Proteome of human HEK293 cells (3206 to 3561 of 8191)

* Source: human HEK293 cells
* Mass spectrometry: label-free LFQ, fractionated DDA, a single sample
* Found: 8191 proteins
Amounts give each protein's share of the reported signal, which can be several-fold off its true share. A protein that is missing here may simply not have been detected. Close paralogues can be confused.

ATP-dependent translocase ABCB1 (ABCB1): 30 ppm; Histone-lysine N-methyltransferase NSD3 (NSD3): 30 ppm; Arf-GAP with Rho-GAP domain, ANK repeat and PH domain-containing protein 1 (ARAP1): 30 ppm; Dehydrogenase/reductase SDR family member 7 (DHRS7): 30 ppm; Syntaxin-binding protein 2 (STXBP2): 30 ppm; Heat shock 70 kDa protein 13 (HSPA13): 30 ppm; OTU domain-containing protein 7B (OTUD7B): 30 ppm; Transcription elongation factor SPT4 (SUPT4H1): 30 ppm; Lysosome membrane protein 2 (SCARB2): 30 ppm; Leucine-rich repeat and WD repeat-containing protein 1 (LRWD1): 30 ppm; Synaptogyrin-2 (SYNGR2): 30 ppm; Protein Hook homolog 1 (HOOK1): 30 ppm; Neuronal-specific septin-3 (SEPTIN3): 30 ppm; Zinc finger and BTB domain-containing protein 21 (ZBTB21): 30 ppm; SLAIN motif-containing protein 1 (SLAIN1): 30 ppm; Coiled-coil domain-containing protein 43 (CCDC43): 30 ppm; Forkhead box protein K1 (FOXK1): 30 ppm; Ubiquitin carboxyl-terminal hydrolase 8 (USP8): 30 ppm; Oxysterol-binding protein-related protein 3 (OSBPL3): 30 ppm; BRISC and BRCA1-A complex member 1 (BABAM1): 30 ppm.
Ketosamine-3-kinase (FN3KRP): 30 ppm; Gem-associated protein 6 (GEMIN6): 30 ppm; Rho guanine nucleotide exchange factor 12 (ARHGEF12): 30 ppm; Regulator of nonsense transcripts 2 (UPF2): 30 ppm; Serine/threonine-protein kinase TAO1 (TAOK1): 30 ppm; E3 ubiquitin-protein ligase UBR1 (UBR1): 30 ppm; Ribonuclease T2 (RNASET2): 30 ppm; E3 ubiquitin-protein ligase SHPRH (SHPRH): 30 ppm; Trafficking protein particle complex subunit 8 (TRAPPC8): 30 ppm; NADH dehydrogenase [ubiquinone] 1 beta subcomplex subunit 8, mitochondrial (NDUFB8): 30 ppm; Origin recognition complex subunit 5 (ORC5): 30 ppm; Plasma membrane calcium-transporting ATPase 4 (ATP2B4): 30 ppm; Cysteine protease ATG4B (ATG4B): 30 ppm; Leucine-rich repeat flightless-interacting protein 2 (LRRFIP2): 30 ppm; U6 snRNA-associated Sm-like protein LSm1 (LSM1): 30 ppm; 28S rRNA (uridine-N(3))-methyltransferase (SPOUT1): 30 ppm; ER membrane protein complex subunit 3 (EMC3): 30 ppm; Legumain (LGMN): 30 ppm; Protein FAM222B (FAM222B): 30 ppm; Tripartite motif-containing protein 26 (TRIM26): 30 ppm.
N-acetylgalactosaminyltransferase 7 (GALNT7): 30 ppm; Ras-related protein Rab-23 (RAB23): 29 ppm; RNA-binding protein PNO1 (PNO1): 29 ppm; Receptor-interacting serine/threonine-protein kinase 1 (RIPK1): 29 ppm; Leukocyte elastase inhibitor (SERPINB1): 29 ppm; Germinal-center associated nuclear protein (MCM3AP): 29 ppm; Protein MAK16 homolog (MAK16): 29 ppm; Serine/threonine-protein kinase PLK1 (PLK1): 29 ppm; Calcium load-activated calcium channel (TMCO1): 29 ppm; Small ribosomal subunit protein uS12m (MRPS12): 29 ppm; Centrosomal protein of 55 kDa (CEP55): 29 ppm; Ras-related protein Rab-32 (RAB32): 29 ppm; CXXC-type zinc finger protein 1 (CXXC1): 29 ppm; LIM and senescent cell antigen-like-containing domain protein 1 (LIMS1): 29 ppm; Esterase OVCA2 (OVCA2): 29 ppm; Cyclin-T1 (CCNT1): 29 ppm; Homer protein homolog 2 (HOMER2): 29 ppm; Conserved oligomeric Golgi complex subunit 7 (COG7): 29 ppm; Surfeit locus protein 2 (SURF2): 29 ppm; Vacuolar protein sorting-associated protein 33B (VPS33B): 29 ppm.
UBX domain-containing protein 6 (UBXN6): 29 ppm; Sarcolemmal membrane-associated protein (SLMAP): 29 ppm; Serine/threonine-protein kinase tousled-like 2 (TLK2): 29 ppm; Large ribosomal subunit protein uL18m (MRPL18): 29 ppm; Heparan sulfate 2-O-sulfotransferase 1 (HS2ST1): 29 ppm; CREB/ATF bZIP transcription factor (CREBZF): 29 ppm; Histone-lysine N-methyltransferase 2D (KMT2D): 29 ppm; BH3-interacting domain death agonist (B3KT21): 29 ppm; Centrosomal protein CEP57L1 (CEP57L1): 29 ppm; Endoplasmic reticulum metallopeptidase 1 (ERMP1): 29 ppm; Vasodilator-stimulated phosphoprotein (VASP): 29 ppm; Phosphorylase b kinase gamma catalytic chain, liver/testis isoform (PHKG2): 29 ppm; Sperm-associated antigen 7 (SPAG7): 29 ppm; Exportin-6 (XPO6): 29 ppm; Glutamine and serine-rich protein 1 (QSER1): 29 ppm; Chitobiosyldiphosphodolichol beta-mannosyltransferase (ALG1): 29 ppm; ATP-dependent RNA helicase DDX55 (DDX55): 29 ppm; Protein O-glucosyltransferase 2 (POGLUT2): 29 ppm; Lysosomal acid phosphatase (ACP2): 29 ppm; Protein farnesyltransferase subunit beta (CHURC1-FNTB): 29 ppm.
ADP-ribosylation factor-like protein 2 (ARL2): 29 ppm; Cell cycle control protein 50A (TMEM30A): 29 ppm; Small ribosomal subunit protein uS15m (MRPS15): 29 ppm; Serine/threonine-protein kinase 3 (STK3): 29 ppm; Protein VAC14 homolog (VAC14): 29 ppm; BAG family molecular chaperone regulator 5 (BAG5): 29 ppm; Dynactin subunit 6 (DCTN6): 29 ppm; Autophagy protein 5 (ATG5): 29 ppm; Probable helicase with zinc finger domain (HELZ): 29 ppm; Dimethyladenosine transferase 1, mitochondrial (TFB1M): 29 ppm; Ufm1-specific protease 2 (UFSP2): 29 ppm; Eukaryotic translation initiation factor 4E type 2 (EIF4E2): 29 ppm; Deoxyribose-phosphate aldolase (DERA): 29 ppm; Frataxin, mitochondrial (FXN): 29 ppm; Regulator of G-protein signaling 10 (RGS10): 29 ppm; Histone lysine demethylase PHF8 (PHF8): 28 ppm; Inhibitor of nuclear factor kappa-B kinase subunit beta (IKBKB): 28 ppm; Thymocyte nuclear protein 1 (THYN1): 28 ppm; Keratin, type II cytoskeletal 2 epidermal (KRT2): 28 ppm; Recombining binding protein suppressor of hairless (RBPJ): 28 ppm.
Coxsackievirus and adenovirus receptor (CXADR): 28 ppm; Adenosine 5'-monophosphoramidase HINT2 (HINT2): 28 ppm; Dehydrogenase/reductase SDR family member 4 (DHRS4/DHRS4L2): 28 ppm; Kinetochore protein Spc25 (SPC25): 28 ppm; Death-associated protein 1 (DAP): 28 ppm; Bromodomain-containing protein 8 (BRD8): 28 ppm; Exonuclease 3'-5' domain-containing protein 2 (EXD2): 28 ppm; Sepiapterin reductase (SPR): 28 ppm; Cleavage and polyadenylation specificity factor subunit 4 (CPSF4): 28 ppm; Glutamyl-tRNA(Gln) amidotransferase subunit B, mitochondrial (GATB): 28 ppm; Saccharopine dehydrogenase-like oxidoreductase (SCCPDH): 28 ppm; Leucine-rich repeat-containing protein 7 (LRRC7): 28 ppm; Vinexin (SORBS3): 28 ppm; Probable RNA-binding protein EIF1AD (EIF1AD): 28 ppm; Microtubule-associated protein 1 light chain 3 beta (MAP1LC3B/MAP1LC3B2): 28 ppm; RB1-inducible coiled-coil protein 1 (RB1CC1): 28 ppm; Leucine-rich repeat protein SHOC-2 (SHOC2): 28 ppm; Thioredoxin-like protein 4A (TXNL4A): 28 ppm; 3-phosphoinositide-dependent protein kinase 1 (PDPK1/PDPK2P): 28 ppm; Hepatoma-derived growth factor-related protein 3 (HDGFL3): 28 ppm.
Thyroid hormone receptor alpha (THRA): 28 ppm; DnaJ homolog subfamily C member 11 (DNAJC11): 28 ppm; Glycogen synthase kinase-3 alpha (GSK3A): 28 ppm; Xylulose kinase (XYLB): 28 ppm; Ankyrin repeat and SAM domain-containing protein 1A (ANKS1A): 28 ppm; WD repeat and FYVE domain-containing protein 1 (WDFY1): 28 ppm; DNA polymerase epsilon subunit 4 (POLE4): 28 ppm; Dual specificity mitogen-activated protein kinase kinase 4 (MAP2K4): 28 ppm; Protein KTI12 homolog (KTI12): 28 ppm; Brefeldin A-inhibited guanine nucleotide-exchange protein 1 (ARFGEF1): 28 ppm; S1 RNA-binding domain-containing protein 1 (SRBD1): 28 ppm; Cyclin-dependent kinase 16 (CDK16): 28 ppm; Kelch-like ECH-associated protein 1 (KEAP1): 28 ppm; Kinesin-like protein KIF1B (KIF1B): 28 ppm; Citron Rho-interacting kinase (CIT): 28 ppm; Autophagy-related protein 9A (ATG9A): 28 ppm; Centriolar coiled-coil protein of 110 kDa (CCP110): 28 ppm; Ribosomal protein uL24-like (RPL26L1): 28 ppm; Sideroflexin-3 (SFXN3): 28 ppm; Cell division control protein 45 homolog (CDC45): 28 ppm.
Cysteine and glycine-rich protein 1 (CSRP1): 28 ppm; Transmembrane protein 65 (TMEM65): 28 ppm; Mitochondrial import receptor subunit TOM6 homolog (TOMM6): 28 ppm; Cilia- and flagella-associated protein 20 (CFAP20): 28 ppm; Rab9 effector protein with kelch motifs (RABEPK): 28 ppm; Tyrosine-protein phosphatase non-receptor type 12 (PTPN12): 28 ppm; Conserved oligomeric Golgi complex subunit 2 (COG2): 28 ppm; non-specific serine/threonine protein kinase (AKT2): 28 ppm; Rab5 GDP/GTP exchange factor (RABGEF1): 28 ppm; Ribosome production factor 1 (RPF1): 28 ppm; Apoptosis-stimulating of p53 protein 2 (TP53BP2): 28 ppm; Signal transducer and activator of transcription 2 (STAT2): 28 ppm; Thyroid transcription factor 1-associated protein 26 (CCDC59): 28 ppm; Mortality factor 4-like protein 2 (MORF4L2): 28 ppm; Xaa-Pro aminopeptidase 3 (XPNPEP3): 28 ppm; Coiled-coil domain-containing protein 93 (CCDC93): 28 ppm; Ubiquitin-like modifier-activating enzyme ATG7 (ATG7): 28 ppm; Large ribosomal subunit protein uL14m (MRPL14): 28 ppm; NF-kappa-B essential modulator (IKBKG): 27 ppm; mRNA-decapping enzyme 1B (DCP1B): 27 ppm.
FLYWCH family member 2 (FLYWCH2): 27 ppm; Protein DPCD (DPCD): 27 ppm; Heme A synthase COX15 (COX15): 27 ppm; Uncharacterized protein FAM241A (FAM241A): 27 ppm; Beta-2-microglobulin (B2M): 27 ppm; General transcription factor IIE subunit 1 (GTF2E1): 27 ppm; Splicing factor, arginine/serine-rich 19 (SCAF1): 27 ppm; Golgi membrane protein 1 (GOLM1): 27 ppm; Protein Hikeshi (HIKESHI): 27 ppm; Transcription initiation factor TFIID subunit 6 (TAF6): 27 ppm; Ribosomal protein S6 kinase beta-2 (RPS6KB2): 27 ppm; Muskelin (MKLN1): 27 ppm; Mediator of RNA polymerase II transcription subunit 14 (MED14): 27 ppm; Zinc finger protein 346 (ZNF346): 27 ppm; Integrator complex subunit 14 (INTS14): 27 ppm; Actin-binding protein WASF1 (WASF1): 27 ppm; Ubiquitin carboxyl-terminal hydrolase 25 (USP25): 27 ppm; Cytosolic carboxypeptidase 1 (AGTPBP1): 27 ppm; Leucine-rich repeat-containing protein 57 (LRRC57): 27 ppm; V-type proton ATPase subunit D (ATP6V1D): 27 ppm.
DNA-directed RNA polymerase II subunit RPB4 (POLR2D): 27 ppm; Retinoblastoma-like protein 1 (RBL1): 27 ppm; GATOR2 complex protein MIOS (MIOS): 27 ppm; Formin-binding protein 1-like (FNBP1L): 27 ppm; Persulfide dioxygenase ETHE1, mitochondrial (ETHE1): 27 ppm; Vacuolar protein sorting-associated protein 53 homolog (VPS53): 27 ppm; DNA-directed RNA polymerase II subunit RPB11-a (POLR2J/POLR2J2/POLR2J3): 27 ppm; Putative hydrolase DDAH2 (DDAH2): 27 ppm; Lysine-specific demethylase 2A (KDM2A): 27 ppm; RISC-loading complex subunit TARBP2 (TARBP2): 27 ppm; Adrenodoxin, mitochondrial (FDX1): 27 ppm; Histone chaperone ASF1B (ASF1B): 27 ppm; Paxillin (PXN): 27 ppm; Dermcidin (DCD): 27 ppm; Histone-lysine N-methyltransferase SETD2 (SETD2): 27 ppm; Stromal membrane-associated protein 2 (SMAP2): 27 ppm; DNA excision repair protein ERCC-5 (ERCC5): 27 ppm; Estradiol 17-beta-dehydrogenase 11 (HSD17B11): 27 ppm; Formin-binding protein 4 (FNBP4): 27 ppm; Serine/threonine-protein kinase 4 (STK4): 27 ppm.
Acrosomal protein KIAA1210 (KIAA1210): 27 ppm; CD81 antigen (CD81): 27 ppm; Zinc finger CCHC domain-containing protein 3 (ZCCHC3): 27 ppm; Alanine aminotransferase 2 (GPT2): 27 ppm; Delta-aminolevulinic acid dehydratase (ALAD): 27 ppm; MAP7 domain-containing protein 1 (MAP7D1): 27 ppm; NADH dehydrogenase [ubiquinone] 1 beta subcomplex subunit 7 (NDUFB7): 27 ppm; Na(+)/H(+) exchange regulatory cofactor NHE-RF2 (NHERF2): 27 ppm; Multidrug resistance-associated protein 1 (ABCC1): 27 ppm; MHC class II regulatory factor RFX1 (RFX1): 27 ppm; Vacuolar ATPase assembly protein VMA12 (VMA12): 27 ppm; Retinoblastoma-binding protein 5 (RBBP5): 27 ppm; UAP56-interacting factor (FYTTD1): 27 ppm; Zinc finger protein 318 (ZNF318): 27 ppm; tRNA (adenine(58)-N(1))-methyltransferase non-catalytic subunit TRM6 (TRMT6): 27 ppm; Lysosomal alpha-mannosidase (MAN2B1): 27 ppm; Proteasomal ATPase-associated factor 1 (PAAF1): 27 ppm; Protein PRRC1 (PRRC1): 26 ppm; Caspase-2 (CASP2): 26 ppm; ATPase MORC2 (MORC2): 26 ppm.
EKC/KEOPS complex subunit TP53RK (TP53RK): 26 ppm; Deubiquitinase OTUD6B (OTUD6B): 26 ppm; EARP and GARP complex-interacting protein 1 (EIPR1): 26 ppm; sn-1-specific diacylglycerol lipase ABHD11 (ABHD11): 26 ppm; mRNA-capping enzyme (RNGTT): 26 ppm; DnaJ homolog subfamily C member 21 (DNAJC21): 26 ppm; VPS11: 26 ppm; Guanine nucleotide-binding protein-like 3-like protein (GNL3L): 26 ppm; Histone-lysine N-methyltransferase EZH2 (EZH2): 26 ppm; A-kinase anchor protein 17A (AKAP17A): 26 ppm; Lysosomal protective protein (CTSA): 26 ppm; Exocyst complex component 6 (EXOC6): 26 ppm; DnaJ homolog subfamily B member 12 (DNAJB12): 26 ppm; Retinoic acid-induced protein 1 (RAI1): 26 ppm; cDNA FLJ57321, moderately similar to Moesin (B7Z4C7): 26 ppm; DNA (cytosine-5)-methyltransferase 3A (DNMT3A): 26 ppm; Actin-binding protein WASF2 (WASF2): 26 ppm; Serine/threonine-protein phosphatase 6 regulatory ankyrin repeat subunit B (ANKRD44): 26 ppm; DnaJ homolog subfamily C member 17 (DNAJC17): 26 ppm; Calmodulin-regulated spectrin-associated protein 1 (CAMSAP1): 26 ppm.
Intermembrane lipid transfer protein VPS13A (VPS13A): 26 ppm; Endoplasmic reticulum-Golgi intermediate compartment protein 1 (ERGIC1): 26 ppm; Carbamoyl-phosphate synthase [ammonia], mitochondrial (CPS1): 26 ppm; Nonsense-mediated mRNA decay factor SMG8 (SMG8): 26 ppm; NAD(P)H dehydrogenase [quinone] 1 (NQO1): 26 ppm; Lysosomal alpha-glucosidase (GAA): 26 ppm; THO complex subunit 7 (THOC7): 26 ppm; Vacuolar fusion protein CCZ1 homolog (CCZ1/CCZ1B): 26 ppm; Mothers against decapentaplegic homolog 3 (SMAD3): 26 ppm; Golgi phosphoprotein 3 (GOLPH3): 26 ppm; Serine/threonine-protein phosphatase 2A 56 kDa regulatory subunit gamma isoform (PPP2R5C): 26 ppm; Tubulin-specific chaperone C (TBCC): 26 ppm; Kinesin-like protein KIF14 (KIF14): 26 ppm; GPN-loop GTPase 1 (GPN1): 26 ppm; DNA replication complex GINS protein PSF2 (GINS2): 26 ppm; Very-long-chain (3R)-3-hydroxyacyl-CoA dehydratase 2 (HACD2): 26 ppm; FYVE and coiled-coil domain-containing protein 1 (FYCO1): 26 ppm; Ribonuclease H2 subunit C (RNASEH2C): 26 ppm; Sorting nexin-7 (SNX7): 26 ppm; BRISC and BRCA1-A complex member 2 (BABAM2): 26 ppm.
Insulin-like growth factor 1 receptor (IGF1R): 26 ppm; tRNA (32-2'-O)-methyltransferase regulator THADA (THADA): 26 ppm; Protein furry homolog-like (FRYL): 26 ppm; Tyrosine-protein kinase Fyn (FYN): 26 ppm; Metal-response element-binding transcription factor 2 (MTF2): 26 ppm; Ran-binding protein 9 (RANBP9): 26 ppm; SURP and G-patch domain-containing protein 1 (SUGP1): 26 ppm; PHD finger protein 10 (PHF10): 26 ppm; Lipid scramblase CLPTM1L (CLPTM1L): 26 ppm; MAX gene-associated protein (MGA): 26 ppm; Alpha- and gamma-adaptin-binding protein p34 (AAGAB): 26 ppm; E3 ubiquitin-protein ligase HECTD3 (HECTD3): 26 ppm; Regulatory-associated protein of mTOR (RPTOR): 26 ppm; Large ribosomal subunit protein bL28m (MRPL28): 26 ppm; G protein-coupled receptor kinase 6 (GRK6): 26 ppm; 2-methoxy-6-polyprenyl-1,4-benzoquinol methylase, mitochondrial (COQ5): 26 ppm; Uncharacterized protein KIAA1143 (KIAA1143): 26 ppm; Pre-mRNA-splicing factor ISY1 homolog (ISY1): 26 ppm; E3 ubiquitin-protein ligase RAD18 (RAD18): 26 ppm; Cytochrome c oxidase assembly factor 4 homolog, mitochondrial (COA4): 26 ppm.
Tetratricopeptide repeat protein 38 (TTC38): 26 ppm; E3 ubiquitin-protein ligase MYCBP2 (MYCBP2): 26 ppm; TATA element modulatory factor (TMF1): 25 ppm; Rho/Rac guanine nucleotide exchange factor 18 (ARHGEF18): 25 ppm; Sequestosome-1 (SQSTM1): 25 ppm; Transcription intermediary factor 1-alpha (TRIM24): 25 ppm; Proto-oncogene tyrosine-protein kinase Src (SRC): 25 ppm; Tryptophan--tRNA ligase, mitochondrial (WARS2): 25 ppm; WW domain-containing adapter protein with coiled-coil (WAC): 25 ppm; Zinc finger HIT domain-containing protein 2 (ZNHIT2): 25 ppm; 5-cytosine rRNA methyltransferase NSUN4 (NSUN4): 25 ppm; Myelin protein zero-like protein 1 (MPZL1): 25 ppm; Autophagy-related protein 2 homolog B (ATG2B): 25 ppm; DnaJ heat shock protein family (Hsp40) member B6 (DNAJB6): 25 ppm; Zinc finger protein 629 (ZNF629): 25 ppm; Beta-2-syntrophin (SNTB2): 25 ppm; Endoplasmic reticulum membrane protein complex subunit 7 (EMC7): 25 ppm; Cysteine and glycine-rich protein 2 (CSRP2): 25 ppm; RAB7A-interacting MON1-CCZ1 complex subunit 1 (RIMOC1): 25 ppm; Syndetin (VPS50): 25 ppm.
E3 ubiquitin-protein ligase TRIM65 (TRIM65): 25 ppm; Peroxisomal membrane protein 11B (PEX11B): 25 ppm; Interleukin-1 receptor-associated kinase 1 (IRAK1): 25 ppm; Malonyl-CoA-acyl carrier protein transacylase, mitochondrial (MCAT): 25 ppm; Tetratricopeptide repeat protein 27 (TTC27): 25 ppm; TOM1-like protein 1 (TOM1L1): 25 ppm; Small glutamine-rich tetratricopeptide repeat-containing protein beta (SGTB): 25 ppm; ADP-ribosylation factor-binding protein GGA2 (GGA2): 25 ppm; Fumarylacetoacetase (FAH): 25 ppm; Mediator of RNA polymerase II transcription subunit 23 (MED23): 25 ppm; Growth hormone-inducible transmembrane protein (GHITM): 25 ppm; Inositol-tetrakisphosphate 1-kinase (ITPK1): 25 ppm; Ubiquitin carboxyl-terminal hydrolase 16 (USP16): 25 ppm; DNA polymerase subunit gamma-1 (POLG): 25 ppm; Interferon-stimulated 20 kDa exonuclease-like 2 (ISG20L2): 25 ppm; Adaptin ear-binding coat-associated protein 2 (NECAP2): 25 ppm; Nucleoside diphosphate kinase homolog 7 (NME7): 25 ppm; Cyclin-dependent kinase 9 (CDK9): 25 ppm; Golgi phosphoprotein 3-like (GOLPH3L): 25 ppm; Anaphase-promoting complex subunit 5 (ANAPC5): 25 ppm.
Vesicle transport through interaction with t-SNAREs homolog 1B (VTI1B): 25 ppm; TELO2-interacting protein 1 homolog (TTI1): 25 ppm; RNA-binding protein 33 (RBM33): 25 ppm; Glutathione peroxidase (GPX8): 25 ppm; Gamma-soluble NSF attachment protein (NAPG): 25 ppm; Calcium uniporter protein, mitochondrial (MCU): 25 ppm; Nucleus accumbens-associated protein 1 (NACC1): 25 ppm; glutaminase (B3KM58): 25 ppm; Tyrosine-protein kinase ABL1 (ABL1): 25 ppm; Conserved oligomeric Golgi complex subunit 4 (COG4): 25 ppm; Golgin subfamily A member 5 (A8KAL2): 25 ppm; Protein jagunal homolog 1 (JAGN1): 25 ppm; Protein unc-119 homolog B (UNC119B): 25 ppm; Ras-related protein Rab-5B (RAB5B): 25 ppm; Cytosolic Fe-S cluster assembly factor NUBP1 (NUBP1): 25 ppm; Mitogen-activated protein kinase kinase kinase 7 (MAP3K7): 25 ppm; YEATS domain-containing protein 4 (YEATS4): 25 ppm; Galectin-related protein (LGALSL): 25 ppm; Mitochondrial fission factor (MFF): 25 ppm; 5'-nucleotidase domain-containing protein 3 (NT5DC3): 25 ppm.
Signal transducer and activator of transcription 5A (STAT5A): 25 ppm; Retinoid-inducible serine carboxypeptidase (SCPEP1): 24 ppm; Zinc finger C3H1 domain-containing protein (ZFC3H1): 24 ppm; Transcription initiation factor TFIID subunit 5 (TAF5): 24 ppm; Transcription factor Sp1 (SP1): 24 ppm; LTB4DH: 24 ppm; Trafficking protein particle complex subunit 4 (TRAPPC4): 24 ppm; Glutamyl-tRNA(Gln) amidotransferase subunit A, mitochondrial (QRSL1): 24 ppm; SUZ RNA-binding domain-containing (SZRD1): 24 ppm; Pre-mRNA cleavage complex 2 protein Pcf11 (PCF11): 24 ppm; Protein transport protein Sec24D (SEC24D): 24 ppm; Galactose mutarotase (GALM): 24 ppm; KH homology domain-containing protein 4 (KHDC4): 24 ppm; Ras-related GTP-binding protein C (RRAGC/RRAGD): 24 ppm; 1-phosphatidylinositol 4,5-bisphosphate phosphodiesterase eta-1 (PLCH1): 24 ppm; Quinone oxidoreductase-like protein 1 (CRYZL1): 24 ppm.